PF3D7_0516400 Phosducin-like protein 1, putative in Plasmodium falciparum [Q8I3U4]

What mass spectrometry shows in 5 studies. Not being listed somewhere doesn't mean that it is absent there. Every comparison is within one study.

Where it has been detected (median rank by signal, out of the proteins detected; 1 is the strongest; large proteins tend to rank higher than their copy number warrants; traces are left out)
stage V gametocytes	rank 640 of 2300 (1 study)
asexual blood stage (Plasmodium falciparum with Homo sapiens)	rank 1900 of 5900 (1 study)
cultured cells	rank 2000 of 3800 (2 studies, 1700 to 2200)
cultured cells (Plasmodium falciparum with Homo sapiens)	rank 1700 of 2600 (1 study)